## Chlorocebus sabaeus Leucine-rich repeat-containing protein 57 (LRRC57)

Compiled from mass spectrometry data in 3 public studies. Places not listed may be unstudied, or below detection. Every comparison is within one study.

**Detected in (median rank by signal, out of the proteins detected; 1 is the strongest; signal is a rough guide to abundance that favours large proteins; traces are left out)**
- COS-7 cells; rank 2200 of 7900 (1 study)
- Vero E6 cells; rank 2700 of 5100 (2 studies, 1800 to 3600)
- Vero E6 cells (Chlorocebus sabaeus with Severe acute respiratory syndrome coronavirus 2); rank 3000 of 5200 (2 studies, 2800 to 3200)